# Sus scrofa Eukaryotic translation initiation factor 4 gamma 2 (EIF4G2)

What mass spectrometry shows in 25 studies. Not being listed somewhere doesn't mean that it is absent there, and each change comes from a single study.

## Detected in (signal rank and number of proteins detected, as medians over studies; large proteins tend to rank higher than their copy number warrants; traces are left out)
anterior pituitary cells | rank 500 of 6400 (1 study)
granulosa cells | rank 460 of 3700 (2 studies, 150 to 760)
IPEC-J2 cells | rank 390 of 2000 (1 study)
IPEC-J2 cells (Sus scrofa with Salmonella enterica) | rank 400 of 2100 (1 study)
pancreatic ductal organoids | rank 910 of 8300 (1 study)
right ventricle | rank 1000 of 5000 (1 study)
left ventricle | rank 1100 of 5000 (1 study)
pancreas | rank 1300 of 6500 (2 studies, 1000 to 1500)
left atrium | rank 1100 of 5200 (1 study)
right atrium | rank 1200 of 5200 (1 study)
pituitary gland | rank 1300 of 6400 (1 study)
longissimus dorsi muscle | rank 1300 of 5100 (1 study)
endometrium | rank 1400 of 5100 (1 study)
cerebral cortex | rank 1400 of 4600 (1 study)
lung lower lobe | rank 1200 of 3200 (1 study)
duodenum | rank 1200 of 3500 (1 study)
lung upper lobe | rank 1200 of 2900 (1 study)
caudate nucleus | rank 1600 of 5100 (1 study)
jejunum (Sus scrofa domesticus with Porcine epidemic diarrhea virus) | rank 770 of 1300 (1 study)
skeletal muscle | rank 1200 of 3000 (1 study)
liver | rank 1700 of 5600 (1 study)
small intestine submucosa | rank 830 of 1300 (1 study)
cecum | rank 1400 of 3500 (1 study)
kidney | rank 1400 of 3300 (1 study)
peripheral blood mononuclear cells | rank 1300 of 2800 (1 study)
fermented sausage (Sus scrofa with Lactococcus lactis) | rank 1100 of 1900 (1 study)
jejunum | rank 900 of 1300 (1 study)
vocal fold | rank 990 of 1600 (1 study)
proximal colon | rank 1500 of 3500 (1 study)
lung | rank 1900 of 4600 (1 study)
breast | rank 1300 of 2200 (1 study)
airway leukocytes | rank 1400 of 2400 (1 study)
stomach pylorus | rank 1600 of 3000 (1 study)
lung | rank 1500 of 2400 (1 study)
stomach fundus | rank 1500 of 2400 (1 study)
heart left ventricle | rank 1800 of 3500 (1 study)
ileum | rank 1800 of 3300 (1 study)
jejunum | rank 2000 of 3500 (1 study)
distal colon | rank 2000 of 3200 (1 study)

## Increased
6 months vs 0 months old, large-body Lijiang pigs [longissimus dorsi muscle of large-body Lijiang pigs]: 1.7x (n=3)
6 months vs 0 months old, small-body Lijiang pigs [longissimus dorsi muscle of small-body Lijiang pigs]: 1.7x (n=3)